## Triticum aestivum LOC123187969 Large ribosomal subunit protein uL15/eL18 domain-containing protein

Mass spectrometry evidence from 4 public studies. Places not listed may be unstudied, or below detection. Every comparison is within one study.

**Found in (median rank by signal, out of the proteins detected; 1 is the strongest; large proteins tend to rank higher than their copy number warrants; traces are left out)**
• root  #140 of 6100 (1 study)
• wheat flour  #210 of 1900 (1 study)
• sourdough (microbial community with Triticum aestivum)  #420 of 2500 (1 study)
• leaf  #740 of 2100 (2 studies, 82 to 1400)